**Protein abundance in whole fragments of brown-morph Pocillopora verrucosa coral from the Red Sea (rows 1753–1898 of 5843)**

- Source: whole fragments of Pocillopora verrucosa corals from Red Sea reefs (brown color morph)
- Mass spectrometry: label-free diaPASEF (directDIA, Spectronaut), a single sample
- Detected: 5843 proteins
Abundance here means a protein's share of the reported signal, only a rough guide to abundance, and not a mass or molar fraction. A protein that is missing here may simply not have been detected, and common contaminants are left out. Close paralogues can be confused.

| rank | gene or accession | protein name | abundance (ppm) |
| --- | --- | --- | --- |
| 1753 | Pver_g1769.t1 | Ubiquinol-cytochrome-c reductase complex assembly factor 2 (Mitochondrial nucleoid factor 1) (Mitochondrial protein M19) | 100 |
| 1754 | Pver_g3396.t1 |  | 100 |
| 1755 | Pver_g17155.t2 | Sushi, von Willebrand factor type A, EGF and pentraxin domain-containing protein 1 | 100 |
| 1756 | Pver_g12891.t1 | Collagen alpha-1(XXI) chain | 100 |
| 1757 | Pver_g9851.t1 | Growth hormone-inducible transmembrane protein (Mitochondrial morphology and cristae structure 1) (MICS1) | 100 |
| 1758 | Pver_g13329.t1 | Cytoplasmic aconitate hydratase (Aconitase) (EC 4.2.1.3) (Citrate hydro-lyase) (Iron-responsive element-binding protein 1) (IRE-BP 1) | 100 |
| 1759 | Pver_g14510.t1 | Collagen alpha-1(XII) chain | 100 |
| 1760 | Pver_g15994.t1 | Uncharacterized protein | 100 |
| 1761 | Pver_g12342.t1 | Proteasome assembly chaperone 4 (PAC-4) (hPAC4) | 100 |
| 1762 | Pver_g1129.t1 | Uncharacterized protein | 100 |
| 1763 | Pver_g5911.t1 | Protein CDV3 homolog | 100 |
| 1764 | Pver_g26154.t1 | Clathrin interactor 1 (Epsin-4) | 100 |
| 1765 | Pver_g5554.t1 | Rho guanine nucleotide exchange factor 10 | 100 |
| 1766 | Pver_g800.t1 | Sarcalumenin | 100 |
| 1767 | Pver_g11532.t1 | Arsenite methyltransferase (EC 2.1.1.137) (Methylarsonite methyltransferase) (S-adenosyl-L-methionine:arsenic(III) methyltransferase) | 100 |
| 1768 | Pver_g2603.t1 | GAS2-like protein 3 (Growth arrest-specific protein 2-like 3) | 100 |
| 1769 | Pver_g11664.t1 | Store-operated calcium entry-associated regulatory factor (SARAF) (SOCE-associated regulatory factor) (Transmembrane protein 66) | 100 |
| 1770 | Pver_g3841.t1 | CUB and peptidase domain-containing protein 1 | 100 |
| 1771 | Pver_g14975.t1 | Uncharacterized protein | 100 |
| 1772 | Pver_g1007.t1 | Agrin | 100 |
| 1773 | Pver_g18485.t1 | Deleted in malignant brain tumors 1 protein (Glycoprotein 340) (Gp-340) (Hensin) (Salivary agglutinin) (SAG) (Surfactant pulmonary-associated D-binding protein) | 100 |
| 1774 | Pver_g1638.t1 |  | 100 |
| 1775 | Pver_g16177.t1 | Ketimine reductase mu-crystallin (EC 1.5.1.25) (NADP-regulated thyroid-hormone-binding protein) | 100 |
| 1776 | Pver_g18620.t1 | Tyrosine-protein phosphatase non-receptor type 2 (EC 3.1.3.48) (T-cell protein-tyrosine phosphatase) (TCPTP) | 100 |
| 1777 | Pver_g17473.t1 | Ig-like domain-containing protein | 100 |
| 1778 | Pver_g16390.t2 | Probable 4-coumarate--CoA ligase 3 (4CL 3) (Os4CL3) (EC 6.2.1.12) (4-coumaroyl-CoA synthase 3) | 100 |
| 1779 | Pver_g1192.t1 | Doublesex- and mab-3-related transcription factor A2 (Doublesex- and mab-3-related transcription factor 5) | 100 |
| 1780 | Pver_g10061.t1 | T-complex protein 1 subunit eta (TCP-1-eta) (CCT-eta) | 100 |
| 1781 | Pver_g4486.t1 | Substance-K receptor (SKR) (NK-2 receptor) (NK-2R) (Neurokinin A receptor) (Tachykinin receptor 2) | 100 |
| 1782 | Pver_g17991.t1 | Activator of 90 kDa heat shock protein ATPase homolog 1 (AHA1) | 100 |
| 1783 | Pver_g3795.t1 | Amine sulfotransferase (EC 2.8.2.3) (AST-RB1) (Sulfotransferase 3A1) (ST3A1) | 100 |
| 1784 | Pver_g17314.t1 | Signal peptide, CUB and EGF-like domain-containing protein 3 | 100 |
| 1785 | Pver_g25604.t1 | Zinc metalloproteinase nas-13 (EC 3.4.24.-) (Nematode astacin 13) | 100 |
| 1786 | Pver_g13489.t1 |  | 100 |
| 1787 | Pver_g11143.t1 | Heterogeneous nuclear ribonucleoprotein R (hnRNP R) | 100 |
| 1788 | Pver_g12843.t1 | Actin-3 | 100 |
| 1789 | Pver_g3907.t1 | Reticulocyte-binding protein 2 homolog a | 100 |
| 1790 | Pver_g10946.t1 |  | 100 |
| 1791 | Pver_g11703.t1 | Proto-oncogene tyrosine-protein kinase receptor Ret (EC 2.7.10.1) | 100 |
| 1792 | Pver_g17878.t1 |  | 100 |
| 1793 | Pver_g555.t1 |  | 100 |
| 1794 | Pver_g18592.t2 | Tyrosine-protein kinase receptor Tie-1 (EC 2.7.10.1) | 100 |
| 1795 | Pver_g14960.t2 |  | 100 |
| 1796 | Pver_g26294.t1 | Piwi-like protein 1 (EC 3.1.26.-) | 100 |
| 1797 | Pver_g309.t1.1.5de5c94c | Lissencephaly-1 homolog | 100 |
| 1798 | Pver_g2731.t1 | Phosphopantothenoylcysteine decarboxylase (PPC-DC) (EC 4.1.1.36) (CoaC) | 100 |
| 1799 | Pver_g5150.t1 |  | 100 |
| 1800 | Pver_g2285.t1 | Sodium-dependent multivitamin transporter (Na(+)-dependent multivitamin transporter) (Solute carrier family 5 member 6) | 100 |
| 1801 | Pver_g3641.t1 | Cytochrome P450 3A21 (EC 1.14.14.1) (CYPIIIA21) (Cytochrome P450 CM3A-10) | 100 |
| 1802 | Pver_g2020.t1 | Uncharacterized protein | 100 |
| 1803 | Pver_g12958.t1 |  | 100 |
| 1804 | Pver_g468.t1 | Predicted protein | 100 |
| 1805 | Pver_g12910.t2 | N6-adenosine-methyltransferase MT-A70-like protein (EC 2.1.1.348) (Inducer of meiosis 4) (Methyltransferase-like 3) | 100 |
| 1806 | Pver_g2370.t1 | Triosephosphate isomerase (TIM) (EC 5.3.1.1) (Methylglyoxal synthase) (EC 4.2.3.3) (Triose-phosphate isomerase) | 100 |
| 1807 | Pver_g14077.t2 | Luc7-like protein 3 (Cisplatin resistance-associated-overexpressed protein) | 100 |
| 1808 | Pver_g8391.t1 | PEST proteolytic signal-containing nuclear protein (PCNP) (PEST-containing nuclear protein) | 100 |
| 1809 | Pver_g10864.t1 | Uncharacterized protein | 100 |
| 1810 | Pver_g4494.t1 | Stromelysin-1 (SL-1) (EC 3.4.24.17) (Matrix metalloproteinase-3) (MMP-3) (Transin-1) | 100 |
| 1811 | Pver_g5575.t2 | Solute carrier family 49 member 4 (Disrupted in renal cancer protein 2) (Disrupted in renal carcinoma protein 2) | 100 |
| 1812 | Pver_g2394.t1 | T-complex protein 1 subunit theta (TCP-1-theta) (CCT-theta) | 100 |
| 1813 | Pver_g14331.t1 | Uncharacterized protein | 99 |
| 1814 | Pver_g16819.t2 | Isocitrate dehydrogenase | 99 |
| 1815 | Pver_g239.t2 | Peroxidasin (EC 1.11.1.7) | 99 |
| 1816 | Pver_g10545.t1 | Uncharacterized protein | 99 |
| 1817 | Pver_g5733.t1 | Ras-related protein Rab-9B | 99 |
| 1818 | Pver_g26596.t1 | Skeletal aspartic acid-rich protein 1 | 99 |
| 1819 | Pver_g25999.t1 | Leukocyte cell-derived chemotaxin-2 (LECT-2) (hLECT2) | 99 |
| 1820 | Pver_g3967.t1 | Vacuolar-sorting protein SNF8 (ELL-associated protein of 30 kDa) (ESCRT-II complex subunit VPS22) | 99 |
| 1821 | Pver_g4380.t1 |  | 99 |
| 1822 | Pver_g11892.t1 |  | 99 |
| 1823 | Pver_g19513.t1 | Uncharacterized protein | 99 |
| 1824 | Pver_g266.t1 | GTP-binding protein 128up | 99 |
| 1825 | Pver_novel_model_618_5de57afd | Beta-galactosidase (EC 3.2.1.23) (Acid beta-galactosidase) (Lactase) | 99 |
| 1826 | Pver_g23381.t1 | Folliculin (Birt-Hogg-Dube syndrome protein homolog) | 99 |
| 1827 | Pver_g13486.t1 | Structural maintenance of chromosomes protein 1A (SMC protein 1A) (SMC-1A) | 99 |
| 1828 | Pver_g4046.t1 | Collagen alpha chain | 99 |
| 1829 | Pver_g8219.t1 | Catenin delta-2 (Delta-catenin) (GT24) (Neural plakophilin-related ARM-repeat protein) (NPRAP) (Neurojungin) | 99 |
| 1830 | Pver_g3524.t1 | Protocadherin Fat 4 (hFat4) (Cadherin family member 14) (FAT tumor suppressor homolog 4) (Fat-like cadherin protein FAT-J) | 98 |
| 1831 | Pver_g739.t1 | Putative 3-phosphoinositide-dependent protein kinase 2 (EC 2.7.11.1) (3-phosphoinositide-dependent protein kinase 2 pseudogene) | 98 |
| 1832 | Pver_g6.t1 | Uncharacterized protein | 98 |
| 1833 | Pver_g9390.t1 | RNA-binding protein MEX3B (RING finger and KH domain-containing protein 3) (RING finger protein 195) | 98 |
| 1834 | Pver_g11301.t1 | Multiple C2 and transmembrane domain-containing protein 1 | 98 |
| 1835 | Pver_g10979.t1 | Coiled-coil domain-containing protein 171 | 98 |
| 1836 | Pver_g4904.t1 | Rho GTPase-activating protein 24 (Down-regulated in nephrectomized rat kidney #2) (Rho-type GTPase-activating protein 24) | 98 |
| 1837 | Pver_g419.t1 | Vesicle transport through interaction with t-SNAREs homolog 1A (Vesicle transport v-SNARE protein Vti1-like 2) (Vti1-rp2) | 98 |
| 1838 | Pver_g25816.t2 | ADP-ribosylation factor 6 | 98 |
| 1839 | Pver_g14281.t1 | UBX domain-containing protein 4 (Erasin) (UBX domain-containing protein 2) | 98 |
| 1840 | Pver_g12307.t1 | NADH dehydrogenase [ubiquinone] flavoprotein 2, mitochondrial (EC 1.6.99.3) (EC 7.1.1.2) (NADH-ubiquinone oxidoreductase 24 kDa subunit) | 98 |
| 1841 | Pver_g13587.t1 | Quinone oxidoreductase PIG3 (EC 1.-.-.-) (Tumor protein p53-inducible protein 3) (p53-induced gene 3 protein) | 98 |
| 1842 | Pver_g8463.t1 | Ubiquitin domain-containing protein UBFD1 (Ubiquitin-binding protein homolog) | 98 |
| 1843 | Pver_g17331.t1 | Extended synaptotagmin-3 (E-Syt3) | 98 |
| 1844 | Pver_g14850.t1 | Cell cycle control protein 50A (P4-ATPase flippase complex beta subunit TMEM30A) (Transmembrane protein 30A) | 98 |
| 1845 | Pver_g969.t1 | Arfaptin-2 (ADP-ribosylation factor-interacting protein 2) | 98 |
| 1846 | Pver_g15713.t1 |  | 98 |
| 1847 | Pver_g3705.t1 | Calcium-transporting ATPase sarcoplasmic/endoplasmic reticulum type (EC 7.2.2.10) (Calcium pump) (Sarcoplasmic/endoplasmic reticulum Ca(2+)-ATPase) | 97 |
| 1848 | Pver_g4649.t1 | Zinc finger protein 22 (Zinc finger protein KOX15) (Zinc finger protein Krox-26) | 97 |
| 1849 | Pver_g12241.t1 | Neurabin-1 (Neurabin-I) (Neural tissue-specific F-actin-binding protein I) (PP1bp175) (Protein phosphatase 1 regulatory subunit 9A) (p180) | 97 |
| 1850 | Pver_g22751.t1 | Probable acylpyruvase FAHD2, mitochondrial (EC 3.7.1.5) (Fumarylacetoacetate hydrolase domain-containing protein 2) (FAH domain-containing protein 2) | 97 |
| 1851 | Pver_g11464.t1 | Protein OS-9 | 97 |
| 1852 | Pver_g10243.t1 | YTH domain-containing family protein 2 (CLL-associated antigen KW-14) (High-glucose-regulated protein 8) (Renal carcinoma antigen NY-REN-2) | 97 |
| 1853 | Pver_g19242.t1 | Mitochondrial import inner membrane translocase subunit Tim13 | 97 |
| 1854 | Pver_g2405.t1 | Cell division cycle 5-related protein (Cdc5-like protein) | 97 |
| 1855 | Pver_g6002.t1 | UDP-glucuronosyltransferase 2B28 (UDPGT 2B28) (EC 2.4.1.17) | 97 |
| 1856 | Pver_g1039.t1 | Macrophage scavenger receptor types I and II (Macrophage acetylated LDL receptor I and II) (Scavenger receptor type A) (SR-A) (CD antigen CD204) | 97 |
| 1857 | Pver_g10110.t1 | Putative RNA-binding protein 15B (RNA-binding motif protein 15B) | 97 |
| 1858 | Pver_g2171.t1 |  | 97 |
| 1859 | Pver_g9551.t1 | Epimerase domain-containing protein | 97 |
| 1860 | Pver_g23262.t1 | Glutamate dehydrogenase, mitochondrial (GDH) (EC 1.4.1.3) | 97 |
| 1861 | Pver_g18409.t2 | Protein sidekick-2 | 97 |
| 1862 | Pver_g8329.t2 |  | 97 |
| 1863 | Pver_g18868.t1 |  | 97 |
| 1864 | Pver_g4984.t1 | Sushi, von Willebrand factor type A, EGF and pentraxin domain-containing protein 1 | 97 |
| 1865 | Pver_g8014.t1 | Proteasome subunit beta type-4 (EC 3.4.25.1) | 97 |
| 1866 | Pver_g19317.t1 | NADPH-dependent pterin aldehyde reductase (EC 1.1.1.-) | 97 |
| 1867 | Pver_g26377.t2 | DELTA-thalatoxin-Avl2a (DELTA-TATX-Avl2a) (Toxin AvTX-60A) (Av60A) | 97 |
| 1868 | Pver_g8315.t1 | Uncharacterized protein | 96 |
| 1869 | Pver_g1389.t2 | Serine/arginine-rich splicing factor 3 (Pre-mRNA-splicing factor SRP20) (Splicing factor, arginine/serine-rich 3) | 96 |
| 1870 | Pver_g16392.t1 | Probable 4-coumarate--CoA ligase 2 (4CL 2) (Os4CL2) (EC 6.2.1.12) (4-coumaroyl-CoA synthase 2) | 96 |
| 1871 | Pver_g12352.t1 | Methyltransferase-like protein 27 (Williams-Beuren syndrome chromosomal region 27 protein) | 96 |
| 1872 | Pver_g4149.t1 | Uncharacterized skeletal organic matrix protein 5 (Uncharacterized SOMP-5) | 96 |
| 1873 | Pver_g15535.t1 | Nuclease EXOG, mitochondrial (EC 3.1.30.-) (Endonuclease G-like 1) (Endo G-like 1) | 96 |
| 1874 | Pver_g12693.t1 | Kelch-like protein 12 | 96 |
| 1875 | Pver_g18971.t1 | 39S ribosomal protein L49, mitochondrial (L49mt) (MRP-L49) (Mitochondrial large ribosomal subunit protein mL49) (Neighbor of FAU) (NOF) (Protein NOF1) | 96 |
| 1876 | Pver_g14397.t1 | Protein LSM12 homolog B | 96 |
| 1877 | Pver_g16821.t1 | Histone H2B 8 (H2B VIII) | 96 |
| 1878 | Pver_g1303.t1 | Cytochrome c oxidase assembly factor 6 homolog | 96 |
| 1879 | Pver_g7345.t1 | Structure-specific endonuclease subunit SLX4 (BTB/POZ domain-containing protein 12) | 96 |
| 1880 | Pver_g8832.t1 | Pulmonary surfactant-associated protein D (PSP-D) (SP-D) (CP4) (Lung surfactant protein D) | 96 |
| 1881 | Pver_g4833.t1 | Semaphorin-5A (Semaphorin-F) (Sema F) | 96 |
| 1882 | Pver_g14148.t1 | ZP domain-containing protein | 96 |
| 1883 | Pver_g10994.t1 | Transmembrane protein 177 | 95 |
| 1884 | Pver_g11857.t1 | Probable dehydratase PflD (EC 4.2.1.-) | 95 |
| 1885 | Pver_g25590.t1 | Metallo-beta-lactamase domain-containing protein 1 (EC 3.-.-.-) | 95 |
| 1886 | Pver_g487.t1 | Serine/threonine-protein kinase TNNI3K (EC 2.7.11.1) (Cardiac ankyrin repeat kinase) (Cardiac troponin I-interacting kinase) (TNNI3-interacting kinase) | 95 |
| 1887 | Pver_g6297.t1 | DnaJ homolog subfamily C member 3 | 95 |
| 1888 | Pver_g5979.t1 | Sulfopyruvate decarboxylase subunit beta (EC 4.1.1.79) | 95 |
| 1889 | Pver_g13187.t1 | Uncharacterized protein | 95 |
| 1890 | Pver_g15998.t1 | Arginine--tRNA ligase, cytoplasmic (EC 6.1.1.19) (Arginyl-tRNA synthetase) (ArgRS) | 95 |
| 1891 | Pver_g5020.t1 | Uncharacterized oxidoreductase MSMEG_2408/MSMEI_2347 (EC 1.-.-.-) | 95 |
| 1892 | Pver_g7154.t1 | ELAV-like protein 3 (Protein ElrC) | 95 |
| 1893 | Pver_g8652.t1 | C->U-editing enzyme APOBEC-1 (EC 3.5.4.36) (Apolipoprotein B mRNA-editing enzyme 1) (mRNA(cytosine(6666)) deaminase 1) | 95 |
| 1894 | Pver_g23950.t1 | Acetoacetyl-coenzyme A synthetase (Acetoacetyl-CoA synthetase) (EC 6.2.1.16) | 95 |
| 1895 | Pver_g2834.t1 | 2-aminoethylphosphonate--pyruvate transaminase (EC 2.6.1.37) (2-aminoethylphosphonate aminotransferase) (AEP transaminase) (AEPT) | 95 |
| 1896 | Pver_g4384.t1 | Katanin p80 WD40 repeat-containing subunit B1 (Katanin p80 subunit B1) (p80 katanin) | 95 |
| 1897 | Pver_split_gene_g11806-g11806.t1-m456 | Alpha-centractin (Centractin) (ARP1) (Actin-RPV) (Centrosome-associated actin homolog) | 95 |
| 1898 | Pver_g6973.t1 | Bromodomain and PHD finger-containing protein 3 | 95 |